# p-Anisic acid

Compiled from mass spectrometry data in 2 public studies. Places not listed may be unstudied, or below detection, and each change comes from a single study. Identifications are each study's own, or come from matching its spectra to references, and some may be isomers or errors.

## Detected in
intestinal lumen (Homo sapiens) — 1 study
stool (Homo sapiens) — 1 study
urine (Homo sapiens) — 1 study